# Protein content of wild-type mouse spleen (1 to 484 of 3392)

The spleen of a one-year-old wild-type female mouse is profiled here as the control for Galnt3 knockout tissue. Galnt3 encodes one of about twenty GalNAc-transferases that begin O-linked glycosylation on serine and threonine. Spleen proteins were digested with trypsin and quantified with TMTpro labels.

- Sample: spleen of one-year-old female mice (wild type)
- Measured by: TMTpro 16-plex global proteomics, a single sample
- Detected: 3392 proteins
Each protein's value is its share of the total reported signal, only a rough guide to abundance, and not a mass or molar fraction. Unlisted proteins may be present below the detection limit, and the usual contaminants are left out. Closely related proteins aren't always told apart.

Myh9: 1.4%; Hbb-b1: 1.4%; Actb: 1.1%; Tln1: 1%; Hba: 0.98%; H2bc18: 0.94%; Chil3: 0.76%; Hsp90b1: 0.74%; Lcp1: 0.74%; Flna: 0.71%; Eef1a1: 0.59%; Vim: 0.57%; Hspa8: 0.5%; Hsp90ab1: 0.47%; Hspa5: 0.45%; H4c1: 0.45%; Eef2: 0.44%; Msn: 0.41%; Ncl: 0.4%; Psap: 0.38%; Pfn1: 0.38%; Cfl1: 0.37%; Vcl: 0.37%; Pdia3: 0.35%; Calr: 0.35%; Coro1a: 0.33%; Cltc: 0.32%; Ighm: 0.31%; Pdia4: 0.31%; Thbs1: 0.31%.
H3c1: 0.3%; Tkt: 0.3%; Anxa6: 0.29%; Ywhaz: 0.29%; Anxa5: 0.29%; Ppia: 0.28%; Hnrnpa2b1: 0.28%; Vcp: 0.27%; Dync1h1: 0.27%; Pkm: 0.27%; H2ax: 0.26%; S100a9: 0.26%; P4hb: 0.25%; Actn4: 0.25%; Cap1: 0.25%; Plec: 0.24%; Prdx1: 0.23%; Ywhae: 0.22%; Actn1: 0.22%; Uba1: 0.22%; Hnrnpu: 0.22%; Ftl1: 0.22%; Ngp: 0.22%; Tagln2: 0.21%; Ctsd: 0.21%; Eno1: 0.21%; Iqgap1: 0.2%; Hnrnpk: 0.19%; Ctsb: 0.19%; Calm2: 0.19%.
Des: 0.18%; Hnrnpd: 0.18%; Hsp90aa1: 0.18%; Hspa4: 0.18%; Spta1: 0.18%; Taldo1: 0.17%; Arpc2: 0.17%; Hnrnpm: 0.17%; Lmnb1: 0.17%; Gdi2: 0.17%; Arhgdib: 0.17%; Sptb: 0.17%; Serpinb6: 0.16%; Npm1: 0.16%; Rrbp1: 0.16%; Rack1: 0.16%; Hspd1: 0.16%; Sod1: 0.16%; Eif4a1: 0.16%; Pgk1: 0.16%; Wdr1: 0.16%; Pdia6: 0.15%; Myl6: 0.15%; Prdx2: 0.15%; Arhgdia: 0.15%; Cbx3: 0.15%; Anxa1: 0.15%; S100a8: 0.15%; Actr3: 0.14%; Samhd1: 0.14%.
H2ac20: 0.14%; Mdh1: 0.14%; Cndp2: 0.14%; Lmna: 0.14%; Slc4a1: 0.14%; Psme1: 0.14%; Hmgb1: 0.14%; Tgm2: 0.14%; Psma4: 0.14%; Stip1: 0.14%; Hnrnpc: 0.13%; Blvrb: 0.13%; Lta4h: 0.13%; Aldh2: 0.13%; Ca2: 0.13%; Ptpn6: 0.13%; Rplp0: 0.13%; Cct6a: 0.13%; Cct2: 0.12%; Rps3: 0.12%; Ppib: 0.12%; Anxa2: 0.12%; H1-2: 0.12%; Fth1: 0.12%; Txn: 0.12%; Serpinb1a: 0.12%; Tmsb4x: 0.12%; Cct8: 0.12%; Igkc: 0.12%; Fasn: 0.12%.
Pgd: 0.12%; Cotl1: 0.12%; Slc25a5: 0.12%; Hnrnpf: 0.12%; Ptprc: 0.12%; Clic1: 0.12%; Pabpc1: 0.12%; Cct4: 0.11%; Csrp1: 0.11%; H2bc26: 0.11%; Hnrnpab: 0.11%; Myl12b: 0.11%; Eif3a: 0.11%; Hyou1: 0.11%; Ptbp1: 0.11%; Tcp1: 0.11%; Hspa9: 0.11%; Hspg2: 0.1%; Ywhaq: 0.1%; Hmgb2: 0.1%; Idh1: 0.1%; Acly: 0.1%; Ank1: 0.1%; Gpx1: 0.1%; Ctsc: 0.099%; Fermt3: 0.099%; Fabp5: 0.098%; Rps27a: 0.098%; Rab1a: 0.098%; Rap1b: 0.098%.
Tpm4: 0.098%; Sfpq: 0.097%; Gsn: 0.097%; Bin2: 0.096%; Ddx3x: 0.096%; Txndc5: 0.096%; Fga: 0.096%; Rnh1: 0.096%; Eprs1: 0.095%; Pcbp1: 0.095%; Sorbs2: 0.095%; Atic: 0.095%; Anp32a: 0.095%; Cct7: 0.095%; Ddx5: 0.094%; Ywhah: 0.094%; Cct5: 0.094%; Mthfd1: 0.093%; Hnrnpa3: 0.093%; Septin7: 0.093%; Hnrnpl: 0.091%; S100a11: 0.091%; Fn1: 0.09%; Cct3: 0.09%; Rsu1: 0.09%; Eef1g: 0.089%; Gpi: 0.089%; Ltf: 0.089%; Nme1: 0.088%; Cand1: 0.088%.
G6pdx: 0.087%; Canx: 0.087%; Snd1: 0.086%; Ap1b1: 0.085%; Akr1b1: 0.084%; Rps4x: 0.084%; Lap3: 0.084%; Septin9: 0.084%; Eif5a: 0.083%; Tpm3: 0.083%; Vdac2: 0.083%; Arpc4: 0.082%; Rpsa: 0.082%; Hexb: 0.081%; Col6a1: 0.081%; Lmnb2: 0.081%; Kpnb1: 0.08%; Ca1: 0.079%; Tpt1: 0.079%; Ddx39b: 0.078%; Arpc3: 0.078%; Park7: 0.078%; Ctsz: 0.077%; Psma3: 0.077%; Lgals1: 0.076%; Actr2: 0.076%; Col6a2: 0.076%; Marcks: 0.075%; Ppp2r1a: 0.075%; Ezr: 0.074%.
Stmn1: 0.074%; Serbp1: 0.074%; Copa: 0.074%; Sh3bgrl3: 0.074%; Vars1: 0.074%; Tufm: 0.074%; Atp6v1b2: 0.073%; Copg1: 0.073%; Rpn1: 0.073%; Arpc1b: 0.072%; Lrpprc: 0.071%; Rab7a: 0.071%; Cdc42: 0.071%; Immt: 0.07%; Fgb: 0.07%; Dstn: 0.069%; Hspe1: 0.069%; Pygb: 0.069%; Hnrnpul2: 0.069%; Syncrip: 0.069%; Sub1: 0.068%; Esyt1: 0.068%; Psma7: 0.068%; Capzb: 0.067%; Gstm2: 0.067%; Por: 0.067%; Gstp1: 0.067%; Gimap4: 0.066%; Tardbp: 0.066%; St13: 0.065%.
Set: 0.065%; Psmd2: 0.065%; Gnai2: 0.065%; Mylk: 0.065%; Itgb2: 0.064%; Creg1: 0.064%; Rps16: 0.064%; Hmox1: 0.064%; Anxa4: 0.064%; Rac1: 0.064%; Pdcd6ip: 0.063%; Fgg: 0.063%; Snrnp200: 0.063%; Fbn1: 0.063%; Ehd1: 0.063%; Dars1: 0.063%; Psmc3: 0.063%; Cyrib: 0.063%; Cnn2: 0.062%; Itgb1: 0.062%; Dctn1: 0.062%; Psmd1: 0.061%; Flnb: 0.061%; Asah1: 0.061%; Myh10: 0.06%; Macf1: 0.06%; Pnp: 0.06%; Capn2: 0.06%; Rplp2: 0.06%; Creld2: 0.059%.
Fus: 0.059%; Rcc2: 0.059%; Psmd11: 0.058%; Arpc5: 0.058%; Hnrnpa0: 0.058%; Rps13: 0.058%; Erp29: 0.058%; Rps7: 0.058%; Dcps: 0.058%; Lamc1: 0.058%; Sars1: 0.057%; Lasp1: 0.057%; Tmod3: 0.057%; Ran: 0.056%; Ssb: 0.056%; Ilk: 0.056%; Dpp3: 0.056%; Ddb1: 0.056%; Psma1: 0.056%; Psmc2: 0.056%; Rpn2: 0.055%; Coch: 0.055%; Bpgm: 0.055%; Dhx9: 0.055%; Ptma: 0.054%; Srsf1: 0.054%; Epb41l2: 0.054%; Rab11b: 0.053%; Map4: 0.053%; Eif4g1: 0.053%.
Rbbp4: 0.053%; Uggt1: 0.053%; Hdgf: 0.053%; Phb2: 0.053%; Matr3: 0.053%; Cd36: 0.053%; Ostf1: 0.052%; Mvp: 0.052%; Anxa7: 0.052%; Vwa5a: 0.052%; Coro1c: 0.052%; Naca: 0.052%; Vat1: 0.052%; Pa2g4: 0.051%; Kif5b: 0.051%; Ppp1cb: 0.051%; Capza2: 0.051%; Coro1b: 0.051%; Psma5: 0.051%; Psma6: 0.051%; Rps19: 0.051%; Vps35: 0.051%; Farsb: 0.051%; Rplp1: 0.05%; Copb2: 0.05%; Ddx1: 0.05%; Anxa3: 0.05%; Rpl12: 0.05%; Eef1d: 0.049%; Ctsa: 0.049%.
Sec31a: 0.049%; Kctd12: 0.049%; Rdx: 0.049%; Ywhab: 0.049%; Prmt1: 0.049%; Tubb5: 0.049%; Hprt1: 0.049%; Gpd2: 0.049%; Rps10: 0.048%; Dld: 0.048%; Rangap1: 0.048%; H2-K1: 0.048%; Lsp1: 0.048%; Rpl3: 0.048%; Xpo1: 0.048%; Ruvbl1: 0.048%; Clic4: 0.047%; Nars1: 0.047%; Acin1: 0.047%; Rps6: 0.047%; Sri: 0.047%; Hnrnpa1: 0.047%; Mpeg1: 0.047%; Hsph1: 0.047%; Rps9: 0.046%; Cse1l: 0.046%; Phb1: 0.046%; Hdlbp: 0.046%; Capn1: 0.046%; Sf3b3: 0.046%.
Pgm2: 0.046%; Aldh9a1: 0.046%; Dnm1l: 0.046%; Pitpna: 0.045%; Ehd4: 0.045%; Hcls1: 0.045%; Dctn2: 0.045%; Mpp1: 0.045%; Ap2a2: 0.045%; Usp5: 0.045%; Rps2: 0.045%; Snx2: 0.045%; Snrnp70: 0.045%; Glod4: 0.045%; Trim28: 0.045%; Rab10: 0.045%; Evl: 0.045%; Yars1: 0.045%; Acsf2: 0.045%; Capza1: 0.045%; Psma2: 0.044%; Eif3l: 0.044%; U2af2: 0.044%; Cp: 0.044%; Eif4b: 0.044%; Cbx1: 0.044%; Prpf8: 0.044%; Anxa11: 0.044%; Paics: 0.044%; Lima1: 0.044%.
Letm1: 0.044%; Psmc4: 0.044%; Ahsp: 0.044%; Lyz2: 0.043%; Macroh2a1: 0.043%; Ganab: 0.043%; Hnrnph1: 0.043%; Dmd: 0.043%; Ddost: 0.043%; Stt3a: 0.042%; Stat1: 0.042%; Srsf3: 0.042%; Raly: 0.042%; Sh3bgrl: 0.042%; Dbnl: 0.042%; Rhoa: 0.042%; Rpl5: 0.042%; Myo1c: 0.042%; Xdh: 0.042%; Eif3c: 0.041%; Rps18: 0.041%; Akap12: 0.041%; Psmd13: 0.041%; Aco1: 0.041%; Gcn1: 0.041%; Gart: 0.041%; Ipo5: 0.041%; Slc25a3: 0.041%; Rars1: 0.04%; Adh5: 0.04%.
Sf3b1: 0.04%; Pycard: 0.04%; Vdac3: 0.04%; Eftud2: 0.04%; Lgals3: 0.04%; Capg: 0.04%; Alad: 0.04%; Apeh: 0.04%; Gsto1: 0.04%; Lrrc59: 0.04%; Abce1: 0.04%; Txnrd1: 0.04%; Inpp5d: 0.039%; Snx6: 0.039%; Itga1: 0.039%; Rpl6: 0.039%; Ephx1: 0.039%; Prep: 0.039%; Tpr: 0.039%; Tmed2: 0.039%; Serpinh1: 0.039%; Smarcc2: 0.039%; Rps12: 0.039%; Numa1: 0.039%; Psmc1: 0.038%; Rpl10: 0.038%; Pck2: 0.038%; Gsr: 0.038%; Lamb2: 0.038%; Hsd17b4: 0.038%.
Tcof1: 0.038%; Rpl9: 0.038%; Lrp1: 0.038%; Eef1b: 0.038%; Bgn: 0.038%; Ewsr1: 0.037%; Ranbp1: 0.037%; Rac2: 0.037%; Fkbp4: 0.037%; Arf5: 0.037%; Rps3a: 0.037%; Bzw1: 0.037%; Bcap31: 0.037%; Psmc5: 0.037%; Ranbp2: 0.037%; H2az2: 0.037%; Cast: 0.037%; Copb1: 0.037%; Pak2: 0.037%; Pgls: 0.037%; Hmga1: 0.037%; Pebp1: 0.037%; Pmm2: 0.036%; Lum: 0.036%; Ruvbl2: 0.036%; B2m: 0.036%; Tpp2: 0.036%; Btf3: 0.036%; Thrap3: 0.036%; Eif2s2: 0.036%.
Opa1: 0.036%; Scpep1: 0.036%; Tnpo1: 0.036%; Wars1: 0.036%.

Leukocyte cytoskeletal proteins (Myh9, plastin-2, coronin-1A, moesin) rank near hemoglobin, which reflects the red pulp. Chil3 and S100a9 point to myeloid cells, and Ighm to B cells and plasma cells.